unc-11 Phosphatidylinositol-binding clathrin assembly protein unc-11 in Caenorhabditis elegans

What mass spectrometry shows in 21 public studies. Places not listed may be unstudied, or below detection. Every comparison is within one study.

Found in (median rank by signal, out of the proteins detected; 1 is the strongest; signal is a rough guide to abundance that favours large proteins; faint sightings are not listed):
young adult; rank 1500 of 5200 (2 studies, 1400 to 1500)
embryo; rank 1100 of 1900 (1 study)
whole organism; rank 1800 of 4800 (4 studies, 1600 to 2300)
whole animal; rank 1900 of 5000 (3 studies, 1800 to 2400)
dauer larva; rank 1500 of 3100 (1 study)
L4 larva; rank 2300 of 6000 (1 study)
whole body; rank 2200 of 5200 (6 studies, 1200 to 3100)
larva; rank 1900 of 3300 (1 study)
gravid adult; rank 2200 of 3400 (1 study)

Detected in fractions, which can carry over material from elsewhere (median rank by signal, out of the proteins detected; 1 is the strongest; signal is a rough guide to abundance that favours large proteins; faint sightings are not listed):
whole-animal lysate, insoluble fraction; rank 690 of 2700 (1 study)

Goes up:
whole adult Caenorhabditis elegans worms fed E. coli HT115; tif-1A RNAi vs control RNAi at adult day 12: 1.7-fold (n=5)

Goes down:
insoluble protein aggregates from Caenorhabditis elegans; day 6 vs day 0, wild type: 2.1-fold (n=3)
insoluble fraction of lysate from non-synchronized hsp-17 deletion Caenorhabditis elegans heated at 37 °C; added Sip1 vs no added chaperone: 1.8-fold (n=4)